Title: Mouse proximal colon in an intestinal inflammation (IBD) model: treated versus untreated [1-250 of 501]

Whole proximal colon was taken from mice given a treatment that induces intestinal inflammation as a model of inflammatory bowel disease, and from untreated controls. The study does not name the treatment beyond its role in inducing inflammation. Colitis of this kind disrupts the epithelial barrier, so inflamed tissue gains immune cells and plasma proteins.

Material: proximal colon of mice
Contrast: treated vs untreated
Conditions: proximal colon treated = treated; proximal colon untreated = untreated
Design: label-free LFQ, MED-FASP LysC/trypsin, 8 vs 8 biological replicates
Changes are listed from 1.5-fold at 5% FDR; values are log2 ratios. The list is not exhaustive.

Of 6005 proteins compared, 335 were higher and 166 lower in “proximal colon treated” than in “proximal colon untreated”.

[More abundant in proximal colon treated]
gene,protein,log2 fold change
Mpo,Myeloperoxidase,+9.2
S100a9,Protein S100-A9,+7.9
Ltf,Lactotransferrin,+7.3
Chil3,Chitinase-like protein 3,+7.2
Lcn2,Neutrophil gelatinase-associated lipocalin,+6.4
Hp,Haptoglobin,+6.3
Iigp1,Interferon-inducible GTPase 1,+4.8
Ido1,"Indoleamine 2,3-dioxygenase 1",+4.5
Apcs,Serum amyloid P-component,+3.9
Ear2,Eosinophil cationic protein 2,+3.8
Itih4,"Inter alpha-trypsin inhibitor, heavy chain 4",+3.5
Tgtp2/Tgtp1,T-cell-specific guanine nucleotide triphosphate-binding protein 2,+3.5
Sirpa,Tyrosine-protein phosphatase non-receptor type substrate 1,+3.3
Lyz2,Lysozyme C-2,+3.2
Apob,Apolipoprotein B-100,+3.0
Alox15,Polyunsaturated fatty acid lipoxygenase ALOX15,+3.0
Lrg1,Leucine-rich HEV glycoprotein,+3.0
Fga,Fibrinogen alpha chain,+3.0
Nos2,"Nitric oxide synthase, inducible",+2.9
Fgg,Fibrinogen gamma chain,+2.9
Fgb,Fibrinogen beta chain,+2.9
Ereg,Proepiregulin,+2.9
Ear6,Ear6 protein,+2.8
Itgam,Integrin alpha-M,+2.8
Hk3,Hexokinase-3,+2.7
Epx,Eosinophil peroxidase,+2.7
Col3a1,Collagen alpha-1(III) chain,+2.6
Zbp1,Z-DNA-binding protein 1,+2.6
Cfh,Complement factor H,+2.6
Gbp5,Guanylate-binding protein 5,+2.5
Prg2,Bone marrow proteoglycan,+2.5
Igtp,Immunity-related GTPase family M protein 3,+2.5
Cd14,Monocyte differentiation antigen CD14,+2.4
Msr1,Macrophage scavenger receptor types I and II,+2.4
Orm1,Alpha-1-acid glycoprotein 1,+2.4
Serpina3n,Serine protease inhibitor A3N,+2.3
Myo1f,Myosin IF,+2.2
Itgb2,Integrin beta-2,+2.2
Thbs1,Thrombospondin-1,+2.2
Reg3b,Regenerating islet-derived protein 3-beta,+2.2
Lyz1,Lysozyme C-1,+2.2
Upp1,Uridine phosphorylase 1,+2.2
Sting1,Stimulator of interferon genes protein,+2.2
C4b,Complement C4-B,+2.2
C3,Complement C3,+2.1
Gbp6,Guanylate-binding protein 6,+2.1
Irgm2,Immunity-related GTPase family M protein 2,+2.1
Anxa8,Annexin A8,+2.0
Vtn,Vitronectin,+2.0
Itih3,Inter-alpha-trypsin inhibitor heavy chain H3,+2.0
Apoc1,Apolipoprotein C-I,+1.9
Hpx,Hemopexin,+1.9
Gbp2,Guanylate-binding protein 2,+1.9
Fkbp10,Peptidyl-prolyl cis-trans isomerase FKBP10,+1.9
Alox5ap,Arachidonate 5-lipoxygenase-activating protein,+1.9
Rac2,Ras-related C3 botulinum toxin substrate 2,+1.9
Arhgdib,Rho GDP-dissociation inhibitor 2,+1.8
Ncf1,Neutrophil cytosol factor 1,+1.8
Gbp7,Guanylate-binding protein 7,+1.8
Fcgr2,Low affinity immunoglobulin gamma Fc region receptor II,+1.8
Serpina3m,Serine protease inhibitor A3M,+1.7
Bin2,Bridging integrator 2,+1.7
Zg16,Zymogen granule membrane protein 16,+1.7
Itih1,Inter-alpha-trypsin inhibitor heavy chain H1,+1.7
Fn1,Fibronectin,+1.7
C5,Complement C5,+1.7
Igfbp7,Insulin-like growth factor-binding protein 7,+1.7
Stat1,Signal transducer and activator of transcription 1,+1.7
Cybb,NADPH oxidase 2,+1.6
Isg15,Ubiquitin-like protein ISG15,+1.6
Apoe,Apolipoprotein E,+1.6
Gna14,Guanine nucleotide-binding protein subunit alpha-14,+1.6
Saa4,Serum amyloid A-4 protein,+1.6
Clu,Clusterin,+1.6
Arhgap45,Rho GTPase-activating protein 45,+1.6
Dock2,Dedicator of cytokinesis protein 2,+1.6
Kng1,Kininogen-1,+1.5
Duoxa2,Dual oxidase maturation factor 2,+1.5
Serping1,Plasma protease C1 inhibitor,+1.5
Skap2,Src kinase-associated phosphoprotein 2,+1.5
Npl,N-acetylneuraminate lyase,+1.5
Parvg,Gamma-parvin,+1.5
Lsp1,Lymphocyte-specific protein 1,+1.5
Ifitm3,Interferon-induced transmembrane protein 3,+1.5
Pzp,Pregnancy zone protein,+1.5
Alpl,"Alkaline phosphatase, tissue-nonspecific isozyme",+1.5
Hrg,Histidine-rich glycoprotein,+1.5
Aif1,Allograft inflammatory factor 1,+1.5
Cpn2,Carboxypeptidase N subunit 2,+1.5
Fmnl1,Formin-like protein 1,+1.5
Gbp3,Guanylate-binding protein 3,+1.4
Mrc2,C-type mannose receptor 2,+1.4
Mpeg1,Macrophage-expressed gene 1 protein,+1.4
Tnc,Tenascin,+1.4
Apobr,Apolipoprotein B receptor,+1.4
Apoa1,Apolipoprotein A-I,+1.4
Sp110,Sp110 nuclear body protein,+1.4
Cyba,Cytochrome b-245 light chain,+1.4
Lama1,Laminin subunit alpha-1,+1.4
Cfb,Complement factor B,+1.4
Tap1,Antigen peptide transporter 1,+1.4
Saa1,Serum amyloid A-1 protein,+1.4
Serpind1,Heparin cofactor 2,+1.4
S100a14,Protein S100-A14,+1.4
Myo1g,Unconventional myosin-Ig,+1.4
Mrc1,Macrophage mannose receptor 1,+1.4
Il1rn,Interleukin-1 receptor antagonist protein,+1.4
Ncf2,Neutrophil cytosol factor 2,+1.4
Lcp1,Plastin-2,+1.3
Tap2,Antigen peptide transporter 2,+1.3
Ptprc,Receptor-type tyrosine-protein phosphatase C,+1.3
Plg,Plasminogen,+1.3
Psmb8,Proteasome subunit beta type-8,+1.3
Grn,Progranulin,+1.3
Ncf4,Neutrophil cytosol factor 4,+1.3
Gal3st2,Galactose-3-O-sulfotransferase 2,+1.3
Serpinf2,Alpha-2-antiplasmin,+1.3
Cd177,CD177 antigen,+1.3
Stat2,Signal transducer and activator of transcription 2,+1.2
Gpc1,Glypican-1,+1.2

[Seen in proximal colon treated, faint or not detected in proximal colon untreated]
symbol,description,replicates detected
S100a8,Protein S100-A8,8/8
Camp,Cathelicidin antimicrobial peptide,8/8
Elane,Neutrophil elastase,8/8
Ctsg,Cathepsin G,8/8
Ear1,Eosinophil cationic protein 1,7/8
Grem1,Gremlin-1,8/8
Lrrc25,Leucine-rich repeat-containing protein 25,7/8
Syne1,Nesprin-1,7/8
Retnlg,Resistin-like gamma,8/8
Tnfaip2,Tumor necrosis factor alpha-induced protein 2,8/8

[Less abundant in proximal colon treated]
gene,name,log2 fold change
Naaladl1,Aminopeptidase NAALADL1,-3.0
Cyp4b1,Cytochrome P450 4B1,-2.2
Ces1,Liver carboxylesterase 1,-1.8
Hkdc1,Hexokinase HKDC1,-1.7
H2ac20/Hist2h2aa1,Histone H2A type 2-C,-1.6
H2bc21,Histone H2B type 2-E,-1.6
Slc39a7,Zinc transporter SLC39A7,-1.5
Mogat2,2-acylglycerol O-acyltransferase 2,-1.5
Reg4,Regenerating islet-derived protein 4,-1.4
Cobl,Protein cordon-bleu,-1.4
Slc35e1,Solute carrier family 35 member E1,-1.4
Retsat,"All-trans-retinol 13,14-reductase",-1.4
Cyp2c55,Cytochrome P450 2C55,-1.3
Slc35d1,Nucleotide sugar transporter SLC35D1,-1.3
Yipf1,Protein YIPF1,-1.3
Ankh,Mineralization regulator ANKH,-1.3
Fmo5,Flavin-containing monooxygenase 5,-1.3
Ces1e,Carboxylesterase 1E,-1.3
Reep6,Receptor expression-enhancing protein 6,-1.3
Dpyd,Dihydropyrimidine dehydrogenase [NADP(+)],-1.2
Tvp23b,Golgi apparatus membrane protein TVP23 homolog B,-1.2
Hpgd,15-hydroxyprostaglandin dehydrogenase [NAD(+)],-1.2
Papln,Papilin,-1.2
Gpt,Alanine aminotransferase 1,-1.2
D8Ertd738e,Leydig cell tumor 10 kDa protein homolog,-1.2
Sptbn2,Spectrin beta chain,-1.1
Ugdh,UDP-glucose 6-dehydrogenase,-1.1
Otc,"Ornithine transcarbamylase, mitochondrial",-1.1
Ugt1a6,UDP-glucuronosyltransferase 1A6,-1.1
Ces1f,Carboxylesterase 1F,-1.1
Aspg,60 kDa lysophospholipase,-1.1
Ugt2b17,UDP-glucuronosyltransferase 2B17,-1.1
Pck1,"Phosphoenolpyruvate carboxykinase, cytosolic [GTP]",-1.1
Gadd45gip1,Large ribosomal subunit protein mL64,-1.1
Bche,Cholinesterase,-1.1
Tmt1b,Thiol S-methyltransferase TMT1B,-1.1
Kit,Mast/stem cell growth factor receptor Kit,-1.0
Abcb6,ATP-binding cassette sub-family B member 6,-1.0
Sult1a1,Sulfotransferase,-1.0
Pbld2,Phenazine biosynthesis-like domain-containing protein 2,-1.0
Higd1a,"HIG1 domain family member 1A, mitochondrial",-1.0
Alg6,"Dolichyl pyrophosphate Man9GlcNAc2 alpha-1,3-glucosyltransferase",-1.0
Cyp2w1,Cytochrome P450 2W1,-1.0
Cox6a1,"Cytochrome c oxidase subunit 6A1, mitochondrial",-1.0
Osbpl10,Oxysterol-binding protein-related protein 10,-1.0
Selenbp1/Selenbp2,Methanethiol oxidase,-0.9
Aldh1a1,Aldehyde dehydrogenase 1A1,-0.9
Fabp2,"Fatty acid-binding protein, intestinal",-0.9
B3gnt6,"Acetylgalactosaminyl-O-glycosyl-glycoprotein beta-1,3-N-acetylglucosaminyltransferase",-0.9
Pycr1,"Pyrroline-5-carboxylate reductase 1, mitochondrial",-0.9
Ca1,Carbonic anhydrase 1,-0.9
Golm2,Protein GOLM2,-0.9
Slc1a4,Neutral amino acid transporter A,-0.9
Entpd5,Ectonucleoside triphosphate diphosphohydrolase 5,-0.9
Tspan13,Tetraspanin-13,-0.9
Rap1gap,Rap1 GTPase-activating protein 1,-0.9
Mcrip2,MAPK regulated corepressor interacting protein 2,-0.9
Slc12a8,Solute carrier family 12 member 8,-0.9
Sult1c2,Sulfotransferase 1C2,-0.9
Slc37a1,Glucose-6-phosphate exchanger SLC37A1,-0.8
Galnt10,Polypeptide N-acetylgalactosaminyltransferase 10,-0.8
Ccs,Copper chaperone for superoxide dismutase,-0.8
Tbc1d4,TBC1 domain family member 4,-0.8
Cyp39a1,24-hydroxycholesterol 7-alpha-hydroxylase,-0.8
Cbs,Cystathionine beta-synthase,-0.8
Tppp,Tubulin polymerization-promoting protein,-0.8
Pdk2,"[Pyruvate dehydrogenase (acetyl-transferring)] kinase isozyme 2, mitochondrial",-0.8
Hmga1,High mobility group protein HMG-I/HMG-Y,-0.8
Pex13,Peroxisomal membrane protein PEX13,-0.8
B4galt4,"Beta-1,4-galactosyltransferase 4",-0.8
Tst,Thiosulfate sulfurtransferase,-0.8
Slc37a4,"Solute carrier family 37 (glucose-6-phosphate transporter), member 4",-0.8
Fbp1,"Fructose-1,6-bisphosphatase 1",-0.8
Nts,Neurotensin/neuromedin N,-0.8
Gsdme,Gasdermin-E,-0.8
Pdlim2,PDZ and LIM domain protein 2,-0.8
Cyp2s1,Cytochrome P450 2S1,-0.8
Suox,"Sulfite oxidase, mitochondrial",-0.8
Sarg,Specifically androgen-regulated gene protein,-0.8
Tmem263,Transmembrane protein 263,-0.7
Pltp,Phospholipid transfer protein,-0.7
D630039A03Rik,RIKEN cDNA D630039A03 gene,-0.7
Tmt1a,Methyltransferase like 7A1,-0.7
Isoc2b,Isochorismatase domain-containing protein 2B,-0.7
Cyp4f13,Cytochrome P450 CYP4F13,-0.7
Dmac2l,"ATP synthase subunit s, mitochondrial",-0.7
Pnpo,Pyridoxine-5'-phosphate oxidase,-0.7
Uqcrh,"Cytochrome b-c1 complex subunit 6, mitochondrial",-0.7
Sult1d1,Sulfotransferase 1 family member D1,-0.7
Pbld1,Phenazine biosynthesis-like domain-containing protein 1,-0.7
Kdelr1/Kdelr2,ER lumen protein-retaining receptor 1,-0.7
Stim2,Stromal interaction molecule 2,-0.7
Alg9,"Alpha-1,2-mannosyltransferase ALG9",-0.7
Degs2,Sphingolipid delta(4)-desaturase/C4-monooxygenase DES2,-0.7
Slc29a1,Equilibrative nucleoside transporter 1,-0.7
Tfcp2l1,Transcription factor CP2-like protein 1,-0.7
Slc44a3,Choline transporter-like protein 3,-0.7
Macrod1,ADP-ribose glycohydrolase MACROD1,-0.7
Sult2b1,Sulfotransferase 2B1,-0.7
Slc67a1,Solute carrier family 22 member 18,-0.7
Aoc1,Diamine oxidase [copper-containing],-0.7
Kcnq1,Potassium voltage-gated channel subfamily KQT member 1,-0.7
Gstm3,Glutathione S-transferase Mu 3,-0.7
Stard3nl,STARD3 N-terminal-like protein,-0.7
Cisd3,"CDGSH iron-sulfur domain-containing protein 3, mitochondrial",-0.7
Ethe1,"Persulfide dioxygenase ETHE1, mitochondrial",-0.7
St6galnac2,"Alpha-N-acetylgalactosaminide alpha-2,6-sialyltransferase 2",-0.7
Pir,Pirin,-0.7
Ndufb1,NADH dehydrogenase [ubiquinone] 1 beta subcomplex subunit 1,-0.7
Cgref1,Cell growth regulator with EF hand domain protein 1,-0.7
Ociad2,OCIA domain-containing protein 2,-0.7
Wipf2,WAS/WASL-interacting protein family member 2,-0.7
Slc5a1,Sodium/glucose cotransporter 1,-0.7
Cmtm4,CKLF-like MARVEL transmembrane domain-containing protein 4,-0.7
Fxyd3,FXYD domain-containing ion transport regulator 3,-0.7
Galnt4,Polypeptide N-acetylgalactosaminyltransferase 4,-0.7
Guca2a,Guanylin,-0.7
Ighv6-6,Immunoglobulin heavy variable 6-6,-0.7
Ern2,Serine/threonine-protein kinase/endoribonuclease IRE2,-0.7
Slc12a2,Solute carrier family 12 member 2,-0.7

Neutrophil products lead the increases: myeloperoxidase rises several hundred-fold, and S100-A9, lactotransferrin and lipocalin-2 rise sharply, while S100-A8, cathelicidin, elastase and cathepsin G are detected only after treatment. Interferon-driven proteins such as indoleamine 2,3-dioxygenase 1, inducible nitric oxide synthase and Iigp1 rise too. Epithelial metabolic enzymes (Cyp4b1, carboxylesterases, Mogat2, Hpgd, diamine oxidase) go down, consistent with loss or dedifferentiation of absorptive epithelium. Part of the signal reflects infiltrating immune cells and plasma leakage, such as fibrinogen chains, rather than regulation within resident cells.